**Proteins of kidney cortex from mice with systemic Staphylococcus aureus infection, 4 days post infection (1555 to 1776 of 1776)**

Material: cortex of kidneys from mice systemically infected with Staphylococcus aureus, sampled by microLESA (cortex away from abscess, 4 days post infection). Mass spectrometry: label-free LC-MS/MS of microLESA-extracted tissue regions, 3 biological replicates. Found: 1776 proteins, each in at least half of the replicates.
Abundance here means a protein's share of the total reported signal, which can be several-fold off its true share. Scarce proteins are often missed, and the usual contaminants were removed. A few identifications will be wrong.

* Txndc5 – Thioredoxin domain-containing protein 5 [Q91W90] — 15 ppm, detected in 2 of 3
* Rnpep – Aminopeptidase B [Q8VCT3] — 15 ppm, detected in 2 of 3
* Relch – RAB11-binding protein RELCH [Q148V7] — 15 ppm, detected in 2 of 3
* Pdk3 – [Pyruvate dehydrogenase (acetyl-transferring)] kinase isozyme 3, mitochondrial [Q922H2] — 15 ppm, detected in 2 of 3
* Vac14 – Protein VAC14 homolog [Q80WQ2] — 15 ppm
* Rigi – Antiviral innate immune response receptor RIG-I [Q6Q899] — 15 ppm
* Rbm15 – RNA-binding protein 15 [Q0VBL3] — 15 ppm
* Nceh1 – Neutral cholesterol ester hydrolase 1 [Q8BLF1] — 14 ppm, detected in 2 of 3
* Nelfe – Negative elongation factor E [P19426] — 14 ppm, detected in 2 of 3
* Diaph1 – Protein diaphanous homolog 1 [O08808] — 14 ppm, detected in 2 of 3
* Arpp19 – cAMP-regulated phosphoprotein 19 [P56212] — 14 ppm, detected in 2 of 3
* Cdkn2aip – CDKN2A-interacting protein [Q8BI72] — 14 ppm
* Glb1 – Beta-galactosidase [P23780] — 14 ppm, detected in 2 of 3
* Kctd12 – BTB/POZ domain-containing protein KCTD12 [Q6WVG3] — 14 ppm
* Sdf2l1 – Stromal cell-derived factor 2-like protein 1 [Q9ESP1] — 14 ppm, detected in 2 of 3
* Lamtor1 – Ragulator complex protein LAMTOR1 [Q9CQ22] — 14 ppm
* Appl1 – DCC-interacting protein 13-alpha [Q8K3H0] — 14 ppm, detected in 2 of 3
* Krt19 – Keratin, type I cytoskeletal 19 [P19001] — 14 ppm, detected in 2 of 3
* Ank1 – Ankyrin-1 [Q02357] — 14 ppm
* Nucb2 – Nucleobindin-2 [P81117] — 14 ppm, detected in 2 of 3
* Q6PIU9 – Uncharacterized protein FLJ45252 homolog — 14 ppm, detected in 2 of 3
* Pcdh1 – Protocadherin 1 [Q8CFX3] — 14 ppm, detected in 2 of 3
* Prps2/Prps1 – Ribose-phosphate pyrophosphokinase 2 [Q9CS42] — 14 ppm, detected in 2 of 3
* Exoc4 – Exocyst complex component 4 [O35382] — 14 ppm
* Dpp7 – Dipeptidyl peptidase 2 [Q9ET22] — 14 ppm, detected in 2 of 3
* Rab8b – Ras-related protein Rab-8B [P61028] — 14 ppm
* Gphn – Gephyrin [Q8BUV3] — 14 ppm, detected in 2 of 3
* Strap – Serine-threonine kinase receptor-associated protein [Q9Z1Z2] — 14 ppm
* Zbp1 – Z-DNA-binding protein 1 [Q9QY24] — 14 ppm, detected in 2 of 3
* Stard10 – START domain-containing protein 10 [Q9JMD3] — 14 ppm, detected in 2 of 3
* Gcat – 2-amino-3-ketobutyrate coenzyme A ligase, mitochondrial [O88986] — 13 ppm, detected in 2 of 3
* Ubqln2 – Ubiquilin-2 [Q9QZM0] — 13 ppm, detected in 2 of 3
* Stoml2 – Stomatin-like protein 2, mitochondrial [Q99JB2] — 13 ppm, detected in 2 of 3
* Cspg4 – Chondroitin sulfate proteoglycan 4 [Q8VHY0] — 13 ppm
* Sar1b – Small COPII coat GTPase SAR1B [Q9CQC9] — 13 ppm
* Rnf20 – E3 ubiquitin-protein ligase BRE1A [Q5DTM8] — 13 ppm
* Acsf3 – Malonate--CoA ligase ACSF3, mitochondrial [Q3URE1] — 13 ppm
* Uba2 – SUMO-activating enzyme subunit 2 [Q9Z1F9] — 13 ppm, detected in 2 of 3
* Uchl3/Uchl4 – Ubiquitin carboxyl-terminal hydrolase isozyme L3 [Q9JKB1] — 13 ppm, detected in 2 of 3
* Pml – Protein PML [Q60953] — 13 ppm, detected in 2 of 3
* Ccdc6 – Coiled-coil domain-containing protein 6 [D3YZP9] — 13 ppm, detected in 2 of 3
* Czib – CXXC motif containing zinc binding protein [Q8BHG2] — 13 ppm, detected in 2 of 3
* Serpina10 – Protein Z-dependent protease inhibitor [Q8R121] — 13 ppm
* Tinagl1 – Tubulointerstitial nephritis antigen-like [Q99JR5] — 13 ppm, detected in 2 of 3
* Cdh13 – Cadherin-13 [Q9WTR5] — 13 ppm
* Osbpl8 – Oxysterol-binding protein-related protein 8 [B9EJ86] — 13 ppm, detected in 2 of 3
* Chmp2a – Charged multivesicular body protein 2a [Q9DB34] — 13 ppm, detected in 2 of 3
* Larp4 – La-related protein 4 [Q8BWW4] — 13 ppm, detected in 2 of 3
* Ola1 – Obg-like ATPase 1 [Q9CZ30] — 13 ppm, detected in 2 of 3
* Tnfaip8 – Tumor necrosis factor alpha-induced protein 8 [Q921Z5] — 13 ppm, detected in 2 of 3
* Ythdf2 – YTH domain-containing family protein 2 [Q91YT7] — 13 ppm, detected in 2 of 3
* Carmil1 – F-actin-uncapping protein LRRC16A [Q6EDY6] — 13 ppm
* Nars1 – Asparagine--tRNA ligase, cytoplasmic [Q8BP47] — 13 ppm, detected in 2 of 3
* Ufd1 – Ubiquitin recognition factor in ER-associated degradation protein 1 [P70362] — 13 ppm, detected in 2 of 3
* Haao – 3-hydroxyanthranilate 3,4-dioxygenase [Q78JT3] — 13 ppm, detected in 2 of 3
* Lgals3bp – Galectin-3-binding protein [Q07797] — 13 ppm, detected in 2 of 3
* Polr2b – DNA-directed RNA polymerase II subunit RPB2 [Q8CFI7] — 13 ppm, detected in 2 of 3
* Utrn – Utrophin [E9Q6R7] — 13 ppm, detected in 2 of 3
* Kpna4 – Importin subunit alpha-3 [O35343] — 12 ppm, detected in 2 of 3
* Ado – 2-aminoethanethiol dioxygenase [Q6PDY2] — 12 ppm, detected in 2 of 3
* Erap1 – Endoplasmic reticulum aminopeptidase 1 [Q9EQH2] — 12 ppm, detected in 2 of 3
* Sptbn2 – Spectrin beta chain [Q68FG2] — 12 ppm, detected in 2 of 3
* Nifk – MKI67 FHA domain-interacting nucleolar phosphoprotein [Q91VE6] — 12 ppm, detected in 2 of 3
* Acbd5 – Acyl-CoA-binding domain-containing protein 5 [Q5XG73] — 12 ppm
* Smc1a – Structural maintenance of chromosomes protein 1A [Q9CU62] — 12 ppm
* Cdc42ep4 – Cdc42 effector protein 4 [Q9JM96] — 12 ppm, detected in 2 of 3
* Txndc12 – Thioredoxin domain-containing protein 12 [Q9CQU0] — 12 ppm, detected in 2 of 3
* Tpp2 – Tripeptidyl-peptidase 2 [Q64514] — 12 ppm, detected in 2 of 3
* Timm8b – Mitochondrial import inner membrane translocase subunit Tim8 B [P62077] — 12 ppm, detected in 2 of 3
* Syf2 – Pre-mRNA-splicing factor SYF2 [Q9D198] — 12 ppm, detected in 2 of 3
* Stau1 – Double-stranded RNA-binding protein Staufen homolog 1 [Q9Z108] — 12 ppm, detected in 2 of 3
* F2 – Prothrombin [P19221] — 12 ppm, detected in 2 of 3
* Pex14 – Peroxisomal membrane protein PEX14 [Q9R0A0] — 12 ppm, detected in 2 of 3
* Cdc5l – Cell division cycle 5-like protein [Q6A068] — 12 ppm, detected in 2 of 3
* Gigyf2 – GRB10-interacting GYF protein 2 [Q6Y7W8] — 12 ppm, detected in 2 of 3
* Cpsf6 – Cleavage and polyadenylation specificity factor subunit 6 [Q6NVF9] — 12 ppm, detected in 2 of 3
* Macroh2a2 – Core histone macro-H2A.2 [Q8CCK0] — 12 ppm, detected in 2 of 3
* Bmp2k – BMP-2-inducible protein kinase [Q91Z96] — 12 ppm
* Gaa – Lysosomal alpha-glucosidase [P70699] — 12 ppm
* Igtp – Immunity-related GTPase family M protein 3 [Q9DCE9] — 12 ppm, detected in 2 of 3
* Aoc3 – Amine oxidase [copper-containing] 3 [O70423] — 12 ppm
* Smarcc2 – SWI/SNF complex subunit SMARCC2 [Q6PDG5] — 12 ppm, detected in 2 of 3
* Ptk2 – Focal adhesion kinase 1 [P34152] — 12 ppm, detected in 2 of 3
* Txlna – Alpha-taxilin [Q6PAM1] — 12 ppm, detected in 2 of 3
* Strn – Striatin [O55106] — 12 ppm, detected in 2 of 3
* Cacybp – Calcyclin-binding protein [Q9CXW3] — 12 ppm, detected in 2 of 3
* Tppp3 – Tubulin polymerization-promoting protein family member 3 [Q9CRB6] — 12 ppm, detected in 2 of 3
* Golgb1 – Golgin B1 [E9PVZ8] — 12 ppm
* Atxn2 – Ataxin-2 [O70305] — 12 ppm, detected in 2 of 3
* Cbr3 – Carbonyl reductase [NADPH] 3 [Q8K354] — 12 ppm, detected in 2 of 3
* Xdh – Xanthine dehydrogenase/oxidase [Q00519] — 12 ppm
* Pdxdc1 – Pyridoxal-dependent decarboxylase domain-containing protein 1 [Q99K01] — 12 ppm, detected in 2 of 3
* Plcd1 – 1-phosphatidylinositol 4,5-bisphosphate phosphodiesterase delta-1 [Q8R3B1] — 12 ppm
* Lamb1 – Laminin subunit beta-1 [P02469] — 12 ppm, detected in 2 of 3
* Sntb2 – Beta-2-syntrophin [Q61235] — 12 ppm
* Fasn – Fatty acid synthase [P19096] — 12 ppm, detected in 2 of 3
* Hdac1/Hdac2 – Histone deacetylase 1 [O09106] — 12 ppm, detected in 2 of 3
* Gtf2i – General transcription factor II-I [Q9ESZ8] — 11 ppm, detected in 2 of 3
* Tmed5 – Transmembrane emp24 domain-containing protein 5 [Q9CXE7] — 11 ppm, detected in 2 of 3
* Hnrnpul1 – Heterogeneous nuclear ribonucleoprotein U-like protein 1 [Q8VDM6] — 11 ppm, detected in 2 of 3
* Cdh2 – Cadherin-2 [P15116] — 11 ppm, detected in 2 of 3
* Stxbp2 – Syntaxin-binding protein 2 [Q64324] — 11 ppm, detected in 2 of 3
* Rab21 – Ras-related protein Rab-21 [P35282] — 11 ppm, detected in 2 of 3
* Fkbp8 – Peptidyl-prolyl cis-trans isomerase FKBP8 [O35465] — 11 ppm
* Slc35a3 – Solute carrier family 35 (UDP-N-acetylglucosamine (UDP-GlcNAc) transporter), member 3 [E9Q3V2] — 11 ppm, detected in 2 of 3
* Ppp2ca/Ppp2cb – Serine/threonine-protein phosphatase 2A catalytic subunit alpha isoform [P63330] — 11 ppm, detected in 2 of 3
* Prpf6 – Pre-mRNA-processing factor 6 [Q91YR7] — 11 ppm
* Ppm1a – Protein phosphatase 1A [P49443] — 11 ppm, detected in 2 of 3
* Ccdc93 – Coiled-coil domain-containing protein 93 [Q7TQK5] — 11 ppm, detected in 2 of 3
* Carhsp1 – Calcium-regulated heat stable protein 1 [Q9CR86] — 11 ppm, detected in 2 of 3
* Lgals9 – Galectin-9 [O08573] — 11 ppm, detected in 2 of 3
* Hip1r – Huntingtin-interacting protein 1-related protein [Q9JKY5] — 11 ppm, detected in 2 of 3
* Eml2 – Echinoderm microtubule-associated protein-like 2 [Q7TNG5] — 11 ppm, detected in 2 of 3
* Epn2 – Epsin-2 [Q8CHU3] — 11 ppm, detected in 2 of 3
* Crot – Peroxisomal carnitine O-octanoyltransferase [Q9DC50] — 11 ppm, detected in 2 of 3
* Apip – Methylthioribulose-1-phosphate dehydratase [Q9WVQ5] — 11 ppm, detected in 2 of 3
* Gys1 – Glycogen [starch] synthase, muscle [Q9Z1E4] — 11 ppm, detected in 2 of 3
* Sugt1 – Protein SGT1 homolog [Q9CX34] — 11 ppm
* Ylpm1 – YLP motif-containing protein 1 [D3YWX2] — 11 ppm, detected in 2 of 3
* Tns2 – Tensin-2 [Q8CGB6] — 11 ppm, detected in 2 of 3
* Bcap31 – B-cell receptor-associated protein 31 [Q61335] — 11 ppm, detected in 2 of 3
* Hnrnph3 – Heterogeneous nuclear ribonucleoprotein H3 [D3Z3N4] — 10 ppm, detected in 2 of 3
* Znf512 – Zinc finger protein 512 [Q69Z99] — 10 ppm, detected in 2 of 3
* Slc39a7 – Zinc transporter SLC39A7 [Q31125] — 10 ppm, detected in 2 of 3
* Niban1 – Protein Niban 1 [Q3UW53] — 10 ppm, detected in 2 of 3
* Samd9l – Sterile alpha motif domain-containing protein 9-like [Q69Z37] — 10 ppm, detected in 2 of 3
* Stam2 – Signal transducing adapter molecule 2 [O88811] — 9.9 ppm, detected in 2 of 3
* Eif2b4 – Translation initiation factor eIF2B subunit delta [Q61749] — 9.9 ppm, detected in 2 of 3
* Stam – Signal transducing adapter molecule 1 [P70297] — 9.9 ppm, detected in 2 of 3
* Srpra – Signal recognition particle receptor subunit alpha [Q9DBG7] — 9.8 ppm, detected in 2 of 3
* Acsf2 – Medium-chain acyl-CoA ligase ACSF2, mitochondrial [Q8VCW8] — 9.7 ppm, detected in 2 of 3
* Aip – AH receptor-interacting protein [O08915] — 9.6 ppm, detected in 2 of 3
* Acox2 – Peroxisomal acyl-coenzyme A oxidase 2 [Q9QXD1] — 9.6 ppm, detected in 2 of 3
* Synj1 – Synaptojanin-1 [Q8CHC4] — 9.6 ppm, detected in 2 of 3
* Spag9 – C-Jun-amino-terminal kinase-interacting protein 4 [Q58A65] — 9.6 ppm, detected in 2 of 3
* Stat3 – Signal transducer and activator of transcription 3 [P42227] — 9.5 ppm, detected in 2 of 3
* Gipc1 – PDZ domain-containing protein GIPC1 [Q9Z0G0] — 9.5 ppm, detected in 2 of 3
* Rnf213 – E3 ubiquitin-protein ligase RNF213 [E9Q555] — 9.4 ppm, detected in 2 of 3
* Birc6 – Dual E2 ubiquitin-conjugating enzyme/E3 ubiquitin-protein ligase BIRC6 [O88738] — 9.4 ppm, detected in 2 of 3
* Abca3 – Phospholipid-transporting ATPase ABCA3 [Q8R420] — 9.4 ppm, detected in 2 of 3
* Gcn1 – Stalled ribosome sensor GCN1 [E9PVA8] — 9.3 ppm, detected in 2 of 3
* Luc7l – Putative RNA-binding protein Luc7-like 1 [Q9CYI4] — 9.3 ppm, detected in 2 of 3
* Scamp3 – Secretory carrier-associated membrane protein 3 [O35609] — 9.3 ppm, detected in 2 of 3
* Sp1 – Transcription factor Sp1 [O89090] — 9.3 ppm, detected in 2 of 3
* Lman2 – Vesicular integral-membrane protein VIP36 [Q9DBH5] — 9.2 ppm, detected in 2 of 3
* Nono – Non-POU domain-containing octamer-binding protein [Q99K48] — 9.2 ppm, detected in 2 of 3
* Skt – Sickle tail protein [A2AQ25] — 9.1 ppm, detected in 2 of 3
* Kynu – Kynureninase [Q9CXF0] — 9.1 ppm, detected in 2 of 3
* Gvin1 – Interferon-induced very large GTPase 1 [Q80SU7] — 9 ppm, detected in 2 of 3
* Hgd – Homogentisate 1,2-dioxygenase [O09173] — 8.9 ppm, detected in 2 of 3
* Nagk – N-acetyl-D-glucosamine kinase [Q9QZ08] — 8.9 ppm, detected in 2 of 3
* Bcas2 – Pre-mRNA-splicing factor SPF27 [Q9D287] — 8.9 ppm, detected in 2 of 3
* Cd44 – CD44 antigen [P15379] — 8.9 ppm, detected in 2 of 3
* Luzp1 – Leucine zipper protein 1 [Q8R4U7] — 8.8 ppm, detected in 2 of 3
* Ppp1r12b – Protein phosphatase 1 regulatory subunit 12B [Q8BG95] — 8.7 ppm, detected in 2 of 3
* Pyhin1 – Pyrin and HIN domain-containing protein 1 [Q8BV49] — 8.7 ppm, detected in 2 of 3
* Tial1 – Nucleolysin TIAR [P70318] — 8.6 ppm, detected in 2 of 3
* Osbpl9 – Oxysterol-binding protein-related protein 9 [A2A8Z1] — 8.6 ppm, detected in 2 of 3
* Cops8 – COP9 signalosome complex subunit 8 [Q8VBV7] — 8.5 ppm, detected in 2 of 3
* Col1a1 – Collagen alpha-1(I) chain [P11087] — 8.5 ppm, detected in 2 of 3
* Gng12 – Guanine nucleotide-binding protein G(I)/G(S)/G(O) subunit gamma-12 [Q9DAS9] — 8.5 ppm
* Pura – Transcriptional activator protein Pur-alpha [P42669] — 8.5 ppm, detected in 2 of 3
* Larp4b – La-related protein 4B [Q6A0A2] — 8.5 ppm, detected in 2 of 3
* Ddah2 – Putative hydrolase DDAH2 [Q99LD8] — 8.4 ppm, detected in 2 of 3
* Zc3hc1 – Zinc finger C3HC-type protein 1 [Q80YV2] — 8.4 ppm, detected in 2 of 3
* Mogs – Mannosyl-oligosaccharide glucosidase [Q80UM7] — 8.3 ppm, detected in 2 of 3
* Stom – Stomatin [P54116] — 8.3 ppm, detected in 2 of 3
* Smarca5 – SWI/SNF-related matrix-associated actin-dependent regulator of chromatin subfamily A member 5 [Q91ZW3] — 8.2 ppm, detected in 2 of 3
* Nup214 – Nuclear pore complex protein Nup214 [Q80U93] — 8.1 ppm, detected in 2 of 3
* Fam114a2 – Protein FAM114A2 [Q8VE88] — 8.1 ppm, detected in 2 of 3
* Sh3bgrl – Adapter Sh3bgrl [Q9JJU8] — 8 ppm, detected in 2 of 3
* Fhod1 – FH1/FH2 domain-containing protein 1 [Q6P9Q4] — 7.9 ppm, detected in 2 of 3
* Gatad2b – Transcriptional repressor p66-beta [Q8VHR5] — 7.9 ppm
* Inpp5f – Phosphatidylinositide phosphatase SAC2 [Q8CDA1] — 7.9 ppm, detected in 2 of 3
* Nfkb2 – Nuclear factor NF-kappa-B p100 subunit [Q9WTK5] — 7.8 ppm, detected in 2 of 3
* Ap3d1 – AP-3 complex subunit delta-1 [O54774] — 7.8 ppm, detected in 2 of 3
* Rhog – Rho-related GTP-binding protein RhoG [P84096] — 7.7 ppm, detected in 2 of 3
* Cyth1 – Cytohesin-1 [Q9QX11] — 7.7 ppm, detected in 2 of 3
* Bin2 – Bridging integrator 2 [D3Z6Q9] — 7.7 ppm, detected in 2 of 3
* Wtap – Pre-mRNA-splicing regulator WTAP [Q9ER69] — 7.7 ppm, detected in 2 of 3
* Pkn2 – Serine/threonine-protein kinase N2 [Q8BWW9] — 7.6 ppm, detected in 2 of 3
* Gosr1 – Golgi SNAP receptor complex member 1 [O88630] — 7.6 ppm, detected in 2 of 3
* Golga3 – Golgin subfamily A member 3 [P55937] — 7.5 ppm, detected in 2 of 3
* Myo1e – Unconventional myosin-Ie [E9Q634] — 7.5 ppm, detected in 2 of 3
* Pycard – Apoptosis-associated speck-like protein containing a CARD [Q9EPB4] — 7.4 ppm, detected in 2 of 3
* Csad – Cysteine sulfinic acid decarboxylase [Q9DBE0] — 7.4 ppm, detected in 2 of 3
* Nubpl – Iron-sulfur cluster transfer protein NUBPL [Q9CWD8] — 7.4 ppm, detected in 2 of 3
* Huwe1 – E3 ubiquitin-protein ligase HUWE1 [Q7TMY8] — 7.3 ppm, detected in 2 of 3
* Srsf10 – Serine/arginine-rich splicing factor 10 [Q9R0U0] — 7.3 ppm, detected in 2 of 3
* Eln – Elastin [P54320] — 7.2 ppm, detected in 2 of 3
* Strn3 – Striatin-3 [Q9ERG2] — 7.2 ppm, detected in 2 of 3
* Ranbp2 – E3 SUMO-protein ligase RanBP2 [Q9ERU9] — 7.1 ppm, detected in 2 of 3
* Prep – Prolyl endopeptidase [Q9QUR6] — 7.1 ppm, detected in 2 of 3
* Prcc – Papillary Renal Cell carcinoma (Translocation-associated) [Q9EQC8] — 7.1 ppm, detected in 2 of 3
* Gna13 – Guanine nucleotide-binding protein subunit alpha-13 [P27601] — 7.1 ppm, detected in 2 of 3
* Nup93 – Nuclear pore complex protein Nup93 [Q8BJ71] — 7 ppm, detected in 2 of 3
* Ppfia1 – Ppfia1 protein [B2RXW8] — 6.9 ppm, detected in 2 of 3
* Setd3 – Actin-histidine N-methyltransferase [Q91WC0] — 6.8 ppm, detected in 2 of 3
* Anp32e – Acidic leucine-rich nuclear phosphoprotein 32 family member E [P97822] — 6.8 ppm, detected in 2 of 3
* Colgalt1 – Procollagen galactosyltransferase 1 [Q8K297] — 6.8 ppm, detected in 2 of 3
* Cyp2d26 – Cytochrome P450 2D26 [Q8CIM7] — 6.5 ppm, detected in 2 of 3
* Itprid2 – Protein ITPRID2 [Q922B9] — 6.5 ppm, detected in 2 of 3
* Slc1a5 – Neutral amino acid transporter B(0) [P51912] — 6.4 ppm, detected in 2 of 3
* Bid – BH3-interacting domain death agonist [P70444] — 6.4 ppm, detected in 2 of 3
* Kpna6 – Importin subunit alpha-7 [O35345] — 6.4 ppm, detected in 2 of 3
* Prg4 – Proteoglycan 4 [Q9JM99] — 6.2 ppm, detected in 2 of 3
* Golga5 – Golgin subfamily A member 5 [Q9QYE6] — 6.2 ppm, detected in 2 of 3
* Slc2a9 – Solute carrier family 2, facilitated glucose transporter member 9 [Q3T9X0] — 6 ppm, detected in 2 of 3
* Prrc1 – Protein PRRC1 [Q3UPH1] — 5.8 ppm, detected in 2 of 3
* Cpn2 – Carboxypeptidase N subunit 2 [Q9DBB9] — 5.8 ppm, detected in 2 of 3
* Ndufaf4 – NADH dehydrogenase [ubiquinone] 1 alpha subcomplex assembly factor 4 [Q9D1H6] — 5.6 ppm, detected in 2 of 3
* Reps1 – RalBP1-associated Eps domain-containing protein 1 [O54916] — 5.4 ppm, detected in 2 of 3
* Arrb1 – Beta-arrestin-1 [Q8BWG8] — 5.2 ppm, detected in 2 of 3
* Fxr2 – RNA-binding protein FXR2 [Q9WVR4] — 5 ppm, detected in 2 of 3
* Ciao2b – Cytosolic iron-sulfur assembly component 2B [Q9D187] — 4.9 ppm, detected in 2 of 3
* Rab31 – Ras-related protein Rab-31 [Q921E2] — 4.6 ppm, detected in 2 of 3
* Ppp1r10 – Serine/threonine-protein phosphatase 1 regulatory subunit 10 [Q80W00] — 4.5 ppm, detected in 2 of 3
* Parp4 – Protein mono-ADP-ribosyltransferase PARP4 [E9PYK3] — 4.4 ppm, detected in 2 of 3
* Tcirg1 – V-type proton ATPase subunit a [Q9JHF5] — 4.2 ppm, detected in 2 of 3
* Rabep2 – Rab GTPase-binding effector protein 2 [Q91WG2] — 4 ppm, detected in 2 of 3
* Arfgef1 – Brefeldin A-inhibited guanine nucleotide-exchange protein 1 [G3X9K3] — 4 ppm, detected in 2 of 3
* Slc12a9 – Solute carrier family 12 member 9 [Q99MR3] — 3.9 ppm, detected in 2 of 3